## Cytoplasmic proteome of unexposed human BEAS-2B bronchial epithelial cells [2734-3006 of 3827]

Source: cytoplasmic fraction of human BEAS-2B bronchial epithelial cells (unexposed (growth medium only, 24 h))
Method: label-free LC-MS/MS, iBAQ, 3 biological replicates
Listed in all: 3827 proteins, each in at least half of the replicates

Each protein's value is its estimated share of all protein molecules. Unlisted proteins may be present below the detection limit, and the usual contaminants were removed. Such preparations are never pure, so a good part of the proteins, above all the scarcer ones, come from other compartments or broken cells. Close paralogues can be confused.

rank,gene,name,share (ppm)
2734,NDUFA12,NADH dehydrogenase [ubiquinone] 1 alpha subcomplex subunit 12,13
2735,GINS4,DNA replication complex GINS protein SLD5,13
2736,RDH14,Retinol dehydrogenase 14,13
2737,OSBPL8,Oxysterol-binding protein-related protein 8,13
2738,ABCC3,ATP-binding cassette sub-family C member 3,13
2739,RAB4A,Ras-related protein Rab-4A,13
2740,EPM2AIP1,EPM2A-interacting protein 1,13
2741,CBL,E3 ubiquitin-protein ligase CBL,13
2742,ELMO2,Engulfment and cell motility protein 2,13
2743,ILKAP,Integrin-linked kinase-associated serine/threonine phosphatase 2C,13
2744,CDC73,Parafibromin,13
2745,DKC1,H/ACA ribonucleoprotein complex subunit DKC1,13
2746,TCIRG1,V-type proton ATPase 116 kDa subunit a 3,13
2747,SEC24B,Protein transport protein Sec24B,13
2748,CDC5L,Cell division cycle 5-like protein,13
2749,LNPK,Endoplasmic reticulum junction formation protein lunapark,13
2750,GTF2E1,General transcription factor IIE subunit 1,13
2751,RIPK1,Receptor-interacting serine/threonine-protein kinase 1,13
2752,EXOC7,Exocyst complex component 7,13
2753,WASHC4,WASH complex subunit 4,13
2754,VPS45,Vacuolar protein sorting-associated protein 45,13
2755,GSTT2B/GSTT2,Glutathione S-transferase theta-2B,13
2756,CD46,Membrane cofactor protein,13
2757,F3,Tissue factor,13
2758,AKAP8L,A-kinase anchor protein 8-like,12
2759,WDR82,WD repeat-containing protein 82,12
2760,MMGT1,ER membrane protein complex subunit 5,12
2761,EXOC8,Exocyst complex component 8,12
2762,CASP8,Caspase-8,12
2763,ANAPC7,Anaphase-promoting complex subunit 7,12
2764,AARS2,"Alanine--tRNA ligase, mitochondrial",12
2765,UBE2J1,Ubiquitin-conjugating enzyme E2 J1,12
2766,SLC25A12,"Electrogenic aspartate/glutamate antiporter SLC25A12, mitochondrial",12
2767,NDRG1,Protein NDRG1,12
2768,TMEM87A,Transmembrane protein 87A,12
2769,DHX36,ATP-dependent DNA/RNA helicase DHX36,12
2770,WDR11,WD repeat-containing protein 11,12
2771,NDUFV2,"NADH dehydrogenase [ubiquinone] flavoprotein 2, mitochondrial",12
2772,TMEM131,Transmembrane protein 131,12
2773,GID8,Glucose-induced degradation protein 8 homolog,12
2774,MRPL3,Large ribosomal subunit protein uL3m,12
2775,RNF213,E3 ubiquitin-protein ligase RNF213,12
2776,ERGIC2,Endoplasmic reticulum-Golgi intermediate compartment protein 2,12
2777,TMTC3,Protein O-mannosyl-transferase TMTC3,12
2778,GTF2B,Transcription initiation factor IIB,12
2779,WDR26,WD repeat-containing protein 26,12
2780,TRAPPC5,Trafficking protein particle complex subunit 5,12
2781,L2HGDH,"L-2-hydroxyglutarate dehydrogenase, mitochondrial",12
2782,NUDT21,Cleavage and polyadenylation specificity factor subunit 5,12
2783,TARS2,"Threonine--tRNA ligase, mitochondrial",12
2784,MICAL1,[F-actin]-monooxygenase MICAL1,12
2785,CDKL3,Cyclin-dependent kinase-like 3,12
2786,SLC29A2,Equilibrative nucleoside transporter 2,12
2787,NLRP2,"NACHT, LRR and PYD domains-containing protein 2",12
2788,HIRIP3,HIRA-interacting protein 3,12
2789,TRIM21,E3 ubiquitin-protein ligase TRIM21,12
2790,SLC35E1,Solute carrier family 35 member E1,12
2791,LRBA,Lipopolysaccharide-responsive and beige-like anchor protein,12
2792,DHPS,Deoxyhypusine synthase,12
2793,OGT,UDP-N-acetylglucosamine--peptide N-acetylglucosaminyltransferase 110 kDa subunit,12
2794,MRPS5,Small ribosomal subunit protein uS5m,12
2795,ZFP36L2,mRNA decay activator protein ZFP36L2,12
2796,SAAL1,Protein SAAL1,12
2797,ADAM15,Disintegrin and metalloproteinase domain-containing protein 15,12
2798,MTMR1,Phosphatidylinositol-3-phosphate phosphatase MTMR1,12
2799,CARS2,"Probable cysteine--tRNA ligase, mitochondrial",12
2800,GTPBP10,GTP-binding protein 10,12
2801,VIPAS39,Spermatogenesis-defective protein 39 homolog,12
2802,EIF4G3,Eukaryotic translation initiation factor 4 gamma 3,12
2803,KEAP1,Kelch-like ECH-associated protein 1,12
2804,RPRD1A,Regulation of nuclear pre-mRNA domain-containing protein 1A,12
2805,WDR41,WD repeat-containing protein 41,12
2806,EXOSC3,Exosome complex component RRP40,12
2807,PAAF1,Proteasomal ATPase-associated factor 1,12
2808,HECTD1,E3 ubiquitin-protein ligase HECTD1,12
2809,MRPL2,Large ribosomal subunit protein uL2m,11
2810,UBTF,Nucleolar transcription factor 1,11
2811,STX2,Syntaxin-2,11
2812,AFG2A,ATPase family gene 2 protein homolog A,11
2813,NDUFAF4,NADH dehydrogenase [ubiquinone] 1 alpha subcomplex assembly factor 4,11
2814,ASCC1,Activating signal cointegrator 1 complex subunit 1,11
2815,RANBP9,Ran-binding protein 9,11
2816,GOLGA2,Golgin subfamily A member 2,11
2817,CNOT2,CCR4-NOT transcription complex subunit 2,11
2818,UBXN6,UBX domain-containing protein 6,11
2819,ERC1,ELKS/Rab6-interacting/CAST family member 1,11
2820,PRPF6,Pre-mRNA-processing factor 6,11
2821,NUBPL,Iron-sulfur cluster transfer protein NUBPL,11
2822,AKTIP,AKT-interacting protein,11
2823,HDHD2,Haloacid dehalogenase-like hydrolase domain-containing protein 2,11
2824,PTK2B,Protein-tyrosine kinase 2-beta,11
2825,LEO1,RNA polymerase-associated protein LEO1,11
2826,EPB41L5,Band 4.1-like protein 5,11
2827,TBK1,Serine/threonine-protein kinase TBK1,11
2828,FASTKD2,"FAST kinase domain-containing protein 2, mitochondrial",11
2829,FASTKD5,"FAST kinase domain-containing protein 5, mitochondrial",11
2830,NDC80,Kinetochore protein NDC80 homolog,11
2831,ELP2,Elongator complex protein 2,11
2832,ATG9A,Autophagy-related protein 9A,11
2833,SCYL1,N-terminal kinase-like protein,11
2834,C3,Complement C3,11
2835,NOP9,Nucleolar protein 9,11
2836,TMEM259,Membralin,11
2837,CUL5,Cullin-5,11
2838,EIF1AD,Probable RNA-binding protein EIF1AD,11
2839,DNAJC2,DnaJ homolog subfamily C member 2,11
2840,TMT1A,Thiol S-methyltransferase TMT1A,11
2841,GPR89B/GPR89A,Golgi pH regulator B,11
2842,IL6ST,Interleukin-6 receptor subunit beta,11
2843,KLC2,Kinesin light chain 2,11
2844,CAMLG,Guided entry of tail-anchored proteins factor CAMLG,11
2845,SEPHS1,"Selenide, water dikinase 1",11
2846,FANCI,Fanconi anemia group I protein,11
2847,HTRA2,"Serine protease HTRA2, mitochondrial",11
2848,IAH1,Isoamyl acetate-hydrolyzing esterase 1 homolog,11
2849,COL6A1,Collagen alpha-1(VI) chain,11
2850,TOLLIP,Toll-interacting protein,11
2851,DGKA,Diacylglycerol kinase alpha,11
2852,VPS33A,Vacuolar protein sorting-associated protein 33A,11
2853,GSTM2,Glutathione S-transferase Mu 2,11
2854,PLEKHF1,Pleckstrin homology domain-containing family F member 1,11
2855,RALBP1,RalA-binding protein 1,11
2856,EEFSEC,Selenocysteine-specific elongation factor,11
2857,GFPT2,Glutamine--fructose-6-phosphate aminotransferase [isomerizing] 2,11
2858,PCCA,"Propionyl-CoA carboxylase alpha chain, mitochondrial",11
2859,ABCB6,ATP-binding cassette sub-family B member 6,11
2860,ARMCX3,Armadillo repeat-containing X-linked protein 3,11
2861,GEMIN4,Gem-associated protein 4,11
2862,AMPD2,AMP deaminase 2,11
2863,ARFRP1,ADP-ribosylation factor-related protein 1,11
2864,ADPGK,ADP-dependent glucokinase,11
2865,CAMK1,Calcium/calmodulin-dependent protein kinase type 1,11
2866,RABGGTB,Geranylgeranyl transferase type-2 subunit beta,11
2867,DCTPP1,dCTP pyrophosphatase 1,11
2868,TMEM41A,Transmembrane protein 41A,11
2869,GPN1,GPN-loop GTPase 1,11
2870,NIPSNAP1,Protein NipSnap homolog 1,11
2871,SH3PXD2B,SH3 and PX domain-containing protein 2B,11
2872,VPS26C,Vacuolar protein sorting-associated protein 26C,10
2873,NEDD4,E3 ubiquitin-protein ligase NEDD4,10
2874,UXT,Protein UXT,10
2875,C17orf75,Protein Njmu-R1,10
2876,PLK1,Serine/threonine-protein kinase PLK1,10
2877,RETREG3,Reticulophagy regulator 3,10
2878,EIF2D,Eukaryotic translation initiation factor 2D,10
2879,SUPT6H,Transcription elongation factor SPT6,10
2880,ARMC10,Armadillo repeat-containing protein 10,10
2881,GPAT4,Glycerol-3-phosphate acyltransferase 4,10
2882,EPHB2/EPHB1,Ephrin type-B receptor 2,10
2883,DNAJC1,DnaJ homolog subfamily C member 1,10
2884,YIPF6,Protein YIPF6,10
2885,SNCG,Gamma-synuclein,10
2886,PLA2G15,Lysosomal phospholipase A and acyltransferase,10
2887,CCDC51,Mitochondrial potassium channel,10
2888,SMAD5,Mothers against decapentaplegic homolog 5,10
2889,FXR2,RNA-binding protein FXR2,10
2890,SF3A2,Splicing factor 3A subunit 2,10
2891,MRPL13,Large ribosomal subunit protein uL13m,10
2892,EML2,Echinoderm microtubule-associated protein-like 2,10
2893,MAP2K4,Dual specificity mitogen-activated protein kinase kinase 4,10
2894,EXOSC8,Exosome complex component RRP43,10
2895,RBM26,RNA-binding protein 26,10
2896,HMGCL,"Hydroxymethylglutaryl-CoA lyase, mitochondrial",10
2897,MTR,Methionine synthase,10
2898,PDXP,Chronophin,10
2899,KDM3B,Lysine-specific demethylase 3B,10
2900,EXOC3,Exocyst complex component 3,10
2901,HECTD3,E3 ubiquitin-protein ligase HECTD3,10
2902,DPCD,Protein DPCD,10
2903,VPS37A,Vacuolar protein sorting-associated protein 37A,10
2904,HACL1,2-hydroxyacyl-CoA lyase 1,10
2905,SMAP2,Stromal membrane-associated protein 2,10
2906,PTBP3,Polypyrimidine tract-binding protein 3,10
2907,PCID2,PCI domain-containing protein 2,10
2908,UGCG,Ceramide glucosyltransferase,9.9
2909,ABR,Active breakpoint cluster region-related protein,9.9
2910,CMBL,Carboxymethylenebutenolidase homolog,9.9
2911,WASHC5,WASH complex subunit 5,9.9
2912,VPS36,Vacuolar protein-sorting-associated protein 36,9.9
2913,STAT6,Signal transducer and activator of transcription 6,9.9
2914,AGPAT1,1-acyl-sn-glycerol-3-phosphate acyltransferase alpha,9.8
2915,FLCN,Folliculin,9.8
2916,KIFBP,KIF-binding protein,9.8
2917,ETFDH,"Electron transfer flavoprotein-ubiquinone oxidoreductase, mitochondrial",9.8
2918,SPATS2L,SPATS2-like protein,9.8
2919,LMBR1,Limb region 1 protein homolog,9.7
2920,MTMR14,"Phosphatidylinositol-3,5-bisphosphate 3-phosphatase MTMR14",9.7
2921,UNC93B1,Protein unc-93 homolog B1,9.7
2922,PDLIM7,PDZ and LIM domain protein 7,9.7
2923,ANKRD28,Serine/threonine-protein phosphatase 6 regulatory ankyrin repeat subunit A,9.7
2924,NGLY1,Peptide-N(4)-(N-acetyl-beta-glucosaminyl)asparagine amidase,9.7
2925,MORF4L2,Mortality factor 4-like protein 2,9.7
2926,TP53I3,Quinone oxidoreductase PIG3,9.7
2927,PSME4,Proteasome activator complex subunit 4,9.6
2928,COG4,Conserved oligomeric Golgi complex subunit 4,9.6
2929,ACBD6,Acyl-CoA-binding domain-containing protein 6,9.6
2930,SGTB,Small glutamine-rich tetratricopeptide repeat-containing protein beta,9.6
2931,SLC12A4,Solute carrier family 12 member 4,9.6
2932,SMYD5,Protein-lysine N-trimethyltransferase SMYD5,9.5
2933,TRAPPC12,Trafficking protein particle complex subunit 12,9.5
2934,RARS2,"Probable arginine--tRNA ligase, mitochondrial",9.5
2935,TMF1,TATA element modulatory factor,9.5
2936,FUCA1,Tissue alpha-L-fucosidase,9.5
2937,WASL,Actin nucleation-promoting factor WASL,9.5
2938,ZNF622,Cytoplasmic 60S subunit biogenesis factor ZNF622,9.4
2939,TMEM245,Transmembrane protein 245,9.4
2940,POGLUT3,Protein O-glucosyltransferase 3,9.4
2941,ATPAF2,ATP synthase mitochondrial F1 complex assembly factor 2,9.4
2942,AP1S2,AP-1 complex subunit sigma-2,9.4
2943,ITGA2,Integrin alpha-2,9.3
2944,PRPF3,U4/U6 small nuclear ribonucleoprotein Prp3,9.3
2945,CDH2,Cadherin-2,9.3
2946,CALCOCO2,Calcium-binding and coiled-coil domain-containing protein 2,9.3
2947,MARCKSL1,MARCKS-related protein,9.3
2948,NCOR1,Nuclear receptor corepressor 1,9.2
2949,BCLAF1,Bcl-2-associated transcription factor 1,9.2
2950,YJU2,Splicing factor YJU2,9.1
2951,OPLAH,5-oxoprolinase,9.1
2952,HDAC1,Histone deacetylase 1,9.1
2953,DHX38,Pre-mRNA-splicing factor ATP-dependent RNA helicase PRP16,9.1
2954,TXNRD2,"Thioredoxin reductase 2, mitochondrial",9.1
2955,TBC1D15,TBC1 domain family member 15,9.1
2956,TRIM47,E3 ubiquitin-protein ligase TRIM47,9.1
2957,SSH3,Protein phosphatase Slingshot homolog 3,9.1
2958,ATG5,Autophagy protein 5,9.1
2959,WDR37,WD repeat-containing protein 37,9
2960,NQO2,Ribosyldihydronicotinamide dehydrogenase [quinone],9
2961,TIPIN,TIMELESS-interacting protein,9
2962,FUCA2,Plasma alpha-L-fucosidase,9
2963,ZFYVE21,Zinc finger FYVE domain-containing protein 21,9
2964,TRIP11,Thyroid receptor-interacting protein 11,9
2965,ARPIN,Arpin,9
2966,DSP,Desmoplakin,9
2967,STX6,Syntaxin-6,9
2968,UPF3B,Regulator of nonsense transcripts 3B,9
2969,FUBP3,Far upstream element-binding protein 3,8.9
2970,ARMC8,Armadillo repeat-containing protein 8,8.9
2971,URI1,Unconventional prefoldin RPB5 interactor 1,8.9
2972,RUFY1,RUN and FYVE domain-containing protein 1,8.9
2973,TRIM56,E3 ubiquitin-protein ligase TRIM56,8.9
2974,SLC4A7,Sodium bicarbonate cotransporter 3,8.9
2975,OAS3,2'-5'-oligoadenylate synthase 3,8.9
2976,USP8,Ubiquitin carboxyl-terminal hydrolase 8,8.8
2977,GFM2,"Ribosome-releasing factor 2, mitochondrial",8.8
2978,DHRS7B,Dehydrogenase/reductase SDR family member 7B,8.8
2979,ALG1,Chitobiosyldiphosphodolichol beta-mannosyltransferase,8.8
2980,IRAK1,Interleukin-1 receptor-associated kinase 1,8.8
2981,LCLAT1,Lysocardiolipin acyltransferase 1,8.8
2982,SCRN3,Secernin-3,8.8
2983,PIP4K2B,Phosphatidylinositol 5-phosphate 4-kinase type-2 beta,8.7
2984,NUDT19,Acyl-coenzyme A diphosphatase NUDT19,8.7
2985,NEDD4L,E3 ubiquitin-protein ligase NEDD4-like,8.7
2986,SENP6,Sentrin-specific protease 6,8.7
2987,CD82,CD82 antigen,8.7
2988,CBS,Cystathionine beta-synthase,8.7
2989,MAN2A1,Alpha-mannosidase 2,8.7
2990,AAK1,AP2-associated protein kinase 1,8.7
2991,TMEM106B,Transmembrane protein 106B,8.6
2992,RABGEF1,Rab5 GDP/GTP exchange factor,8.6
2993,MPP1,55 kDa erythrocyte membrane protein,8.6
2994,FAM241A,Uncharacterized protein FAM241A,8.6
2995,ARK2N,Protein ARK2N,8.6
2996,MOB3A,MOB kinase activator 3A,8.6
2997,GPKOW,G-patch domain and KOW motifs-containing protein,8.6
2998,ISY1,Pre-mRNA-splicing factor ISY1 homolog,8.6
2999,SH2D4A,SH2 domain-containing protein 4A,8.6
3000,GAK,Cyclin-G-associated kinase,8.6
3001,NEMF,Ribosome quality control complex subunit NEMF,8.5
3002,STARD4,StAR-related lipid transfer protein 4,8.5
3003,MCCC1,"Methylcrotonoyl-CoA carboxylase subunit alpha, mitochondrial",8.5
3004,PWP1,Periodic tryptophan protein 1 homolog,8.5
3005,GIT1,ARF GTPase-activating protein GIT1,8.5
3006,ITPR3,"Inositol 1,4,5-trisphosphate-gated calcium channel ITPR3",8.5